# Macaca mulatta Sorcin (SRI)

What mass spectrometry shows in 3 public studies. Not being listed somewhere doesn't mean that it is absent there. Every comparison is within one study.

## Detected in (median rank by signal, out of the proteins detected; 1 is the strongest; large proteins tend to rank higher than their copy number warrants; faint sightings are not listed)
- ileocecum  rank 90 of 5300 (1 study)
- cecum  rank 130 of 6500 (1 study)
- pituitary gland  rank 200 of 7200 (1 study)
- hypothalamus  rank 210 of 6100 (1 study)
- spleen  rank 230 of 6400 (1 study)
- frontal pole  rank 260 of 6000 (1 study)
- fallopian tube  rank 280 of 6400 (1 study)
- superior temporal gyrus  rank 300 of 6000 (1 study)
- supramarginal gyrus  rank 310 of 6200 (1 study)
- thyroid gland  rank 280 of 5000 (1 study)
- uterus  rank 280 of 4800 (1 study)
- hippocampus  rank 330 of 5800 (1 study)
- femoral vein  rank 250 of 3300 (1 study)
- stomach  rank 380 of 6600 (1 study)
- duodenum  rank 380 of 5900 (1 study)
- lung  rank 400 of 6200 (1 study)
- femoral artery  rank 310 of 3500 (1 study)
- ovary  rank 380 of 4400 (1 study)
- aortic arch  rank 530 of 4800 (1 study)
- entorhinal cortex  rank 280 of 1300 (1 study)
- kidney  rank 620 of 5900 (1 study)
- adrenal gland  rank 720 of 7100 (1 study)
- thymus  rank 700 of 6800 (1 study)
- primary visual cortex  rank 320 of 1200 (1 study)
- carotid artery  rank 620 of 4500 (1 study)
- facial skin  rank 560 of 3400 (1 study)
- pancreas  rank 740 of 5300 (1 study)
- dorsolateral prefrontal cortex  rank 350 of 1100 (1 study)
- skin of back  rank 960 of 5300 (1 study)
- heart  rank 940 of 3300 (1 study)
- liver  rank 1500 of 4900 (1 study)

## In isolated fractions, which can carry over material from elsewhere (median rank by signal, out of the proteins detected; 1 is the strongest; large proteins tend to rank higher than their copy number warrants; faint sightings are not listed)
- prefrontal cortex, heat-stable fraction  rank 230 of 1200 (1 study)